## Protein composition of the aortic root in wild-type male mice [1-244 of 2442]

Aortic roots, the segment of the aorta where it leaves the heart at the sinus of Valsalva, were dissected from adult male wild-type mice on a 129 background. They served as littermate controls in a study of Marfan syndrome, which is caused by mutations in the elastic-fibre protein fibrillin-1 and leads to dilation of the aortic root. The tissue was homogenized in urea/SDS buffer, digested with trypsin and measured by data-independent acquisition mass spectrometry.

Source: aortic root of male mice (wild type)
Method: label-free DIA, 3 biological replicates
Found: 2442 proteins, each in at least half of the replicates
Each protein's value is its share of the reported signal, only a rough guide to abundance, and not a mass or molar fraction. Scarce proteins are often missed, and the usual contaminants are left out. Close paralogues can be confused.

Actg2/Acta2/Acta1/… (Actin, gamma-enteric smooth muscle) [P63268] [12%]
Flna (Filamin-A) [Q8BTM8] [2.7%]
Tagln (Transgelin) [P37804] [2.2%]
Bgn (Biglycan) [P28653] [2.1%]
H2bc4/H2bc26/H2bc3/… (Histone H2B type 1-C/E/G) [Q6ZWY9] [1.8%]
Fbln5 (Fibulin-5) [Q9WVH9] [1.7%]
Myh11 (Myosin-11) [O08638] [1.6%]
Vim (Vimentin) [P20152] [1.3%]
Tuba1a/Tuba8/Tuba3a/… (Tubulin alpha-1A chain) [P68369] [1.2%]
Tagln2 (Transgelin-2) [Q9WVA4] [1.2%]
Dcn (Decorin) [P28654] [0.84%]
Vcl (Vinculin) [Q64727] [0.77%]
Actg1/Actb (Actin, cytoplasmic 2) [P63260] [0.75%]
Gapdh (Glyceraldehyde-3-phosphate dehydrogenase) [P16858] [0.74%]
Atp5f1a (ATP synthase F(1) complex subunit alpha, mitochondrial) [Q03265] [0.69%]
Col18a1 (Collagen alpha-1(XVIII) chain) [P39061] [0.67%]
Slc25a4 (ADP/ATP translocase 1) [P48962] [0.65%]
Prelp (Prolargin) [Q9JK53] [0.64%]
H4c1 (Histone H4) [P62806] [0.63%]
Ogn (Mimecan) [Q62000] [0.61%]
Atp5f1b (ATP synthase F(1) complex catalytic subunit beta, mitochondrial) [P56480] [0.61%]
Tpm1 (Tropomyosin alpha-1 chain) [P58771] [0.54%]
Postn (Periostin) [Q62009] [0.52%]
Itgb1 (Integrin beta-1) [P09055] [0.52%]
Tln1 (Talin-1) [P26039] [0.48%]
Myl9 (Myosin regulatory light polypeptide 9) [Q9CQ19] [0.46%]
Pfn1 (Profilin-1) [P62962] [0.45%]
Cnn1 (Calponin-1) [Q08091] [0.44%]
Lpp (Lipoma-preferred partner homolog) [Q8BFW7] [0.44%]
Col6a1 (Collagen alpha-1(VI) chain) [Q04857] [0.43%]
Col6a2 (Collagen alpha-2(VI) chain) [Q02788] [0.43%]
Cavin1 (Caveolae-associated protein 1) [O54724] [0.43%]
Lum (Lumican) [P51885] [0.41%]
Gstm4/Gstm2/Gstm7/… (Glutathione S-transferase Mu 4) [Q8R5I6] [0.41%]
Tubb5 (Tubulin beta-5 chain) [P99024] [0.41%]
Csrp1 (Cysteine and glycine-rich protein 1) [P97315] [0.41%]
Mfap4 (Microfibril-associated glycoprotein 4) [Q9D1H9] [0.4%]
Hspa8 (Heat shock cognate 71 kDa protein) [P63017] [0.38%]
Rsu1 (Ras suppressor protein 1) [Q01730] [0.38%]
Mdh2 (Malate dehydrogenase, mitochondrial) [P08249] [0.36%]
Actn1 (Alpha-actinin-1) [Q7TPR4] [0.36%]
Hspg2 (Basement membrane-specific heparan sulfate proteoglycan core protein) [Q05793] [0.35%]
Pkm (Pyruvate kinase PKM) [P52480] [0.35%]
Ehd2 (EH domain-containing protein 2) [Q8BH64] [0.35%]
Tgm2 (Protein-glutamine gamma-glutamyltransferase 2) [P21981] [0.34%]
Tpm2 (Tropomyosin beta chain) [P58774] [0.34%]
Cav1 (Caveolin-1) [P49817] [0.34%]
Eef1a1 (Elongation factor 1-alpha 1) [P10126] [0.32%]
Smtn (Smoothelin) [Q921U8] [0.32%]
Ptgis (Prostacyclin synthase) [O35074] [0.32%]
Myl2 (Myosin regulatory light chain 2, ventricular/cardiac muscle isoform) [P51667] [0.31%]
Hspb1 (Heat shock protein beta-1) [P14602] [0.29%]
Cbr2 (Carbonyl reductase [NADPH] 2) [P08074] [0.29%]
Mtco2 (Cytochrome c oxidase subunit 2) [P00405] [0.29%]
Mylk (Myosin light chain kinase, smooth muscle) [Q6PDN3] [0.29%]
Uba52/Ubc/Rps27a/… (Ubiquitin-ribosomal protein eL40 fusion protein) [P62984] [0.29%]
Ilk (Scaffold protein ILK) [O55222] [0.28%]
Ppia (Peptidyl-prolyl cis-trans isomerase A) [P17742] [0.28%]
Anxa2 (Annexin A2) [P07356] [0.28%]
Pgm5 (Phosphoglucomutase-like protein 5) [Q8BZF8] [0.28%]
Mdh1 (Malate dehydrogenase, cytoplasmic) [P14152] [0.27%]
Aoc3 (Amine oxidase [copper-containing] 3) [O70423] [0.27%]
Sorbs2 (Sorbin and SH3 domain-containing protein 2) [Q3UTJ2] [0.27%]
Atp5mf (ATP synthase F(0) complex subunit f, mitochondrial) [P56135] [0.25%]
Alb (Albumin) [P07724] [0.25%]
Zyx (Zyxin) [Q62523] [0.25%]
Hist2h2aa1/H2ax/H2ac25/… (Histone H2A type 2-A) [Q6GSS7] [0.25%]
Slc25a3 (Solute carrier family 25 member 3) [Q8VEM8] [0.25%]
Pdlim7 (PDZ and LIM domain protein 7) [Q3TJD7] [0.25%]
Atp5mg (ATP synthase F(0) complex subunit g, mitochondrial) [Q9CPQ8] [0.25%]
IRT [Biognosys] [0.24%]
Aldoa (Fructose-bisphosphate aldolase A) [P05064] [0.24%]
Aspn (Asporin) [Q99MQ4] [0.24%]
Cdh13 (Cadherin-13) [Q9WTR5] [0.24%]
Fmo2 (Dimethylaniline monooxygenase [N-oxide-forming] 2) [Q8K2I3] [0.23%]
Aco2 (Aconitate hydratase, mitochondrial) [Q99KI0] [0.22%]
Synpo2 (Synaptopodin-2) [Q91YE8] [0.22%]
Cltc (Clathrin heavy chain 1) [Q68FD5] [0.22%]
Lmod1 (Leiomodin-1) [Q8BVA4] [0.22%]
Rras (Ras-related protein R-Ras) [P10833] [0.22%]
Col15a1 (Collagen alpha-1(XV) chain) [O35206] [0.22%]
Slmap (Sarcolemmal membrane-associated protein) [Q3URD3] [0.22%]
Dstn (Destrin) [Q9R0P5] [0.22%]
Hadha (Trifunctional enzyme subunit alpha, mitochondrial) [Q8BMS1] [0.21%]
Tuba1b/Tuba4a (Tubulin alpha-1B chain) [P05213] [0.21%]
Fblim1 (Filamin-binding LIM protein 1) [Q71FD7] [0.2%]
Lmna (Prelamin-A/C) [P48678] [0.2%]
Cyb5r3 (NADH-cytochrome b5 reductase 3) [Q9DCN2] [0.2%]
Coro1c (Coronin-1C) [Q9WUM4] [0.2%]
Cs (Citrate synthase, mitochondrial) [Q9CZU6] [0.19%]
Lamb2 (Laminin subunit beta-2) [Q61292] [0.19%]
Anxa6 (Annexin A6) [P14824] [0.19%]
Eno1 (Alpha-enolase) [P17182] [0.19%]
Csrp2 (Cysteine and glycine-rich protein 2) [P97314] [0.18%]
Myo1c (Unconventional myosin-Ic) [Q9WTI7] [0.18%]
Cd81 (CD81 antigen) [P35762] [0.18%]
Fhl1 (Four and a half LIM domains protein 1) [P97447] [0.18%]
Cnn3 (Calponin-3) [Q9DAW9] [0.18%]
Anxa1 (Annexin A1) [P10107] [0.17%]
Mfge8 (Lactadherin) [P21956] [0.17%]
Tgfb1i1 (Transforming growth factor beta-1-induced transcript 1 protein) [Q62219] [0.17%]
Myl6 (Myosin light polypeptide 6) [Q60605] [0.17%]
Myl12b/Myl9 (Myosin regulatory light chain 12B) [Q3THE2] [0.17%]
Tnnt2 (Troponin T, cardiac muscle) [P50752] [0.17%]
Hadh (Hydroxyacyl-coenzyme A dehydrogenase, mitochondrial) [Q61425] [0.17%]
Dld (Dihydrolipoyl dehydrogenase, mitochondrial) [O08749] [0.17%]
H1-4 (Histone H1.4) [P43274] [0.16%]
Etfa (Electron transfer flavoprotein subunit alpha, mitochondrial) [Q99LC5] [0.16%]
Fermt2 (Fermitin family homolog 2) [Q8CIB5] [0.16%]
Ltbp4 (Latent-transforming growth factor beta-binding protein 4) [Q8K4G1] [0.16%]
Tinagl1 (Tubulointerstitial nephritis antigen-like) [Q99JR5] [0.16%]
Hnrnpa2b1 (Heterogeneous nuclear ribonucleoproteins A2/B1) [O88569] [0.16%]
Myl3 (Myosin light chain 3) [P09542] [0.16%]
Anxa5 (Annexin A5) [P48036] [0.16%]
Prdx1 (Peroxiredoxin-1) [P35700] [0.15%]
Mybpc3 (Myosin-binding protein C, cardiac-type) [O70468] [0.15%]
Pdlim3 (PDZ and LIM domain protein 3) [O70209] [0.15%]
Msn (Moesin) [P26041] [0.15%]
Tnni3 (Troponin I, cardiac muscle) [P48787] [0.15%]
Tpi1 (Triosephosphate isomerase) [P17751] [0.15%]
Atp2a2 (Sarcoplasmic/endoplasmic reticulum calcium ATPase 2) [O55143] [0.15%]
H1-3 (Histone H1.3) [P43277] [0.15%]
Dpysl3 (Dihydropyrimidinase-related protein 3) [Q62188] [0.15%]
Gsn (Gelsolin) [P13020] [0.14%]
Slc25a5 (ADP/ATP translocase 2) [P51881] [0.14%]
Atp5po (ATP synthase peripheral stalk subunit OSCP, mitochondrial) [Q9DB20] [0.14%]
Ogdh (2-oxoglutarate dehydrogenase complex component E1) [Q60597] [0.14%]
Immt (MICOS complex subunit Mic60) [Q8CAQ8] [0.14%]
Cd9 (CD9 antigen) [P40240] [0.14%]
Hspa5 (Endoplasmic reticulum chaperone BiP) [P20029] [0.14%]
Ndufa4 (Cytochrome c oxidase subunit NDUFA4) [Q62425] [0.14%]
Gpx3 (Glutathione peroxidase 3) [P46412] [0.14%]
Rac1 (Ras-related C3 botulinum toxin substrate 1) [P63001] [0.14%]
Atp5pb (ATP synthase peripheral stalk subunit b, mitochondrial) [Q9CQQ7] [0.14%]
Arhgdia (Rho GDP-dissociation inhibitor 1) [Q99PT1] [0.13%]
Dpt (Dermatopontin) [Q9QZZ6] [0.13%]
Lgals1 (Galectin-1) [P16045] [0.13%]
Hspd1 (60 kDa heat shock protein, mitochondrial) [P63038] [0.12%]
Gstp1 (Glutathione S-transferase P 1) [P19157] [0.12%]
Vcan (Versican core protein) [Q62059] [0.12%]
Myh10 (Myosin-10) [Q61879] [0.12%]
Sorbs1 (Sorbin and SH3 domain-containing protein 1) [Q62417] [0.12%]
Cyc1 (Cytochrome c1, heme protein, mitochondrial) [Q9D0M3] [0.12%]
Vdac3 (Non-selective voltage-gated ion channel VDAC3) [Q60931] [0.12%]
Vdac1 (Non-selective voltage-gated ion channel VDAC1) [Q60932] [0.12%]
Itga8 (Integrin alpha-8) [A2ARA8] [0.12%]
H1-0 (Histone H1.0) [P10922] [0.12%]
Hnrnpu (Heterogeneous nuclear ribonucleoprotein U) [Q8VEK3] [0.11%]
Ace/Ace3 (Angiotensin-converting enzyme) [P09470] [0.11%]
Srl (Sarcalumenin) [Q7TQ48] [0.11%]
Cox6b1 (Cytochrome c oxidase subunit 6B1) [P56391] [0.11%]
Pon3 (Serum paraoxonase/lactonase 3) [Q62087] [0.11%]
P4hb (Protein disulfide-isomerase) [P09103] [0.11%]
Idh2 (Isocitrate dehydrogenase [NADP], mitochondrial) [P54071] [0.11%]
Akr1b1 (Aldo-keto reductase family 1 member B1) [P45376] [0.11%]
Pdlim1 (PDZ and LIM domain protein 1) [O70400] [0.11%]
Hnrnpk (Heterogeneous nuclear ribonucleoprotein K) [P61979] [0.11%]
Got2 (Aspartate aminotransferase, mitochondrial) [P05202] [0.11%]
Gnai2 (Guanine nucleotide-binding protein G(i) subunit alpha-2) [P08752] [0.11%]
Mcam (Cell surface glycoprotein MUC18) [Q8R2Y2] [0.11%]
Gnb3/Gnb4/Gnb2/… (Guanine nucleotide-binding protein G(I)/G(S)/G(T) subunit beta-3) [Q61011] [0.11%]
Uqcrc2 (Cytochrome b-c1 complex subunit 2, mitochondrial) [Q9DB77] [0.11%]
Pgam1 (Phosphoglycerate mutase 1) [Q9DBJ1] [0.1%]
Fh (Fumarate hydratase, mitochondrial) [P97807] [0.1%]
Myl7 (Myosin regulatory light chain 2, atrial isoform) [Q9QVP4] [0.1%]
Hsp90b1 (Endoplasmin) [P08113] [0.1%]
Arpc4 (Actin-related protein 2/3 complex subunit 4) [P59999] [0.1%]
Ldb3 (LIM domain-binding protein 3) [Q9JKS4] [0.1%]
Des (Desmin) [P31001] [0.1%]
Gstm1 (Glutathione S-transferase Mu 1) [P10649] [0.1%]
Acat1 (Acetyl-CoA acetyltransferase, mitochondrial) [Q8QZT1] [0.1%]
Lamc1 (Laminin subunit gamma-1) [P02468] [0.099%]
Canx (Calnexin) [P35564] [0.099%]
Cap1 (Adenylyl cyclase-associated protein 1) [P40124] [0.098%]
Loxl1 (Lysyl oxidase homolog 1) [P97873] [0.098%]
Gpi (Glucose-6-phosphate isomerase) [P06745] [0.097%]
Hadhb (Trifunctional enzyme subunit beta, mitochondrial) [Q99JY0] [0.096%]
Uba1/Uba1y (Ubiquitin-like modifier-activating enzyme 1) [Q02053] [0.095%]
Mylk3 (Myosin light chain kinase 3) [Q3UIZ8] [0.093%]
Ckb (Creatine kinase B-type) [Q04447] [0.093%]
Vdac2 (Non-selective voltage-gated ion channel VDAC2) [Q60930] [0.092%]
Sfxn3 (Sideroflexin-3) [Q91V61] [0.092%]
Myadm (Myeloid-associated differentiation marker) [O35682] [0.092%]
Cox4i1 (Cytochrome c oxidase subunit 4 isoform 1, mitochondrial) [P19783] [0.09%]
Anxa11 (Annexin A11) [P97384] [0.09%]
Pdlim5 (PDZ and LIM domain protein 5) [Q8CI51] [0.089%]
Fn1 (Fibronectin) [P11276] [0.089%]
Capza2 (F-actin-capping protein subunit alpha-2) [P47754] [0.089%]
Tubb2b/Tubb2a (Tubulin beta-2B chain) [Q9CWF2] [0.088%]
Rab1a (Ras-related protein Rab-1A) [P62821] [0.088%]
Col6a6 (Collagen alpha-6(VI) chain) [Q8C6K9] [0.088%]
Eef2 (Elongation factor 2) [P58252] [0.087%]
Vcp (Transitional endoplasmic reticulum ATPase) [Q01853] [0.087%]
Pgk1 (Phosphoglycerate kinase 1) [P09411] [0.086%]
Bcam (Basal cell adhesion molecule) [Q9R069] [0.085%]
Tkt (Transketolase) [P40142] [0.085%]
Park7 (Parkinson disease protein 7 homolog) [Q99LX0] [0.084%]
Fmod (Fibromodulin) [P50608] [0.084%]
Ywhaz (14-3-3 protein zeta/delta) [P63101] [0.083%]
Serpinh1 (Serpin H1) [P19324] [0.083%]
Acta2/Acta1/Actc1 (Actin, aortic smooth muscle) [P62737] [0.081%]
Dpysl2 (Dihydropyrimidinase-related protein 2) [O08553] [0.081%]
Prdx5 (Peroxiredoxin-5, mitochondrial) [P99029] [0.08%]
Atp1b3 (Sodium/potassium-transporting ATPase subunit beta-3) [P97370] [0.08%]
Cdc42 (Cell division control protein 42 homolog) [P60766] [0.079%]
Actr2 (Actin-related protein 2) [P61161] [0.079%]
Eci1 (Enoyl-CoA delta isomerase 1, mitochondrial) [P42125] [0.079%]
Cfl1 (Cofilin-1) [P18760] [0.079%]
Flnc (Filamin-C) [Q8VHX6] [0.079%]
Esyt1 (Extended synaptotagmin-1) [Q3U7R1] [0.078%]
Macroh2a1 (Core histone macro-H2A.1) [Q9QZQ8] [0.078%]
Prdx2 (Peroxiredoxin-2) [Q61171] [0.077%]
Hp1bp3 (Heterochromatin protein 1-binding protein 3) [Q3TEA8] [0.077%]
Ndufs1 (NADH-ubiquinone oxidoreductase 75 kDa subunit, mitochondrial) [Q91VD9] [0.077%]
Oxct1 (Succinyl-CoA:3-ketoacid coenzyme A transferase 1, mitochondrial) [Q9D0K2] [0.076%]
Actn4 (Alpha-actinin-4) [P57780] [0.076%]
Echs1 (Enoyl-CoA hydratase, mitochondrial) [Q8BH95] [0.076%]
Ephx1 (Epoxide hydrolase 1) [Q9D379] [0.075%]
Actr3 (Actin-related protein 3) [Q99JY9] [0.075%]
Wdr1 (WD repeat-containing protein 1) [O88342] [0.075%]
Hspa2 (Heat shock-related 70 kDa protein 2) [P17156] [0.074%]
Ppp1cc/Ppp1ca/Ppp1cb (Serine/threonine-protein phosphatase PP1-gamma catalytic subunit) [P63087] [0.074%]
Ctsd (Cathepsin D) [P18242] [0.074%]
Ldhb (L-lactate dehydrogenase B chain) [P16125] [0.074%]
Pdia3 (Protein disulfide-isomerase A3) [P27773] [0.073%]
Hsp90ab1 (Heat shock protein HSP 90-beta) [P11499] [0.073%]
Ehd4 (EH domain-containing protein 4) [Q9EQP2] [0.072%]
Ppib (Peptidyl-prolyl cis-trans isomerase B) [P24369] [0.072%]
Lmcd1 (LIM and cysteine-rich domains protein 1) [Q8VEE1] [0.071%]
Ldha (L-lactate dehydrogenase A chain) [P06151] [0.071%]
Pdhb (Pyruvate dehydrogenase E1 component subunit beta, mitochondrial) [Q9D051] [0.07%]
Acaa2 (3-ketoacyl-CoA thiolase, mitochondrial) [Q8BWT1] [0.07%]
Glud1 (Glutamate dehydrogenase 1, mitochondrial) [P26443] [0.069%]
Cavin3 (Caveolae-associated protein 3) [Q91VJ2] [0.069%]
Dlat (Dihydrolipoyllysine-residue acetyltransferase component of pyruvate dehydrogenase complex, mitochondrial) [Q8BMF4] [0.069%]
Parva (Alpha-parvin) [Q9EPC1] [0.069%]
Ndufa13 (NADH dehydrogenase [ubiquinone] 1 alpha subcomplex subunit 13) [Q9ERS2] [0.069%]
Acsl1 (Long-chain-fatty-acid--CoA ligase 1) [P41216] [0.068%]
Ppp1r14a (Protein phosphatase 1 regulatory subunit 14A) [Q91VC7] [0.068%]
Plin4 (Perilipin-4) [O88492] [0.068%]
Gdi2 (Rab GDP dissociation inhibitor beta) [Q61598] [0.068%]
H3c2/H3-5/H3c1/… (Histone H3.2) [P84228] [0.067%]
Serpinc1 (Antithrombin-III) [P32261] [0.067%]
Atp5pd (ATP synthase peripheral stalk subunit d, mitochondrial) [Q9DCX2] [0.067%]

Smooth-muscle contractile proteins lead the list: smooth-muscle actin, transgelin, myosin-11, calponin-1 and smoothelin. Extracellular-matrix components of the vessel wall are also prominent, including fibulin-5 of the elastic fibres and the small leucine-rich proteoglycans biglycan, decorin, lumican, prolargin and mimecan.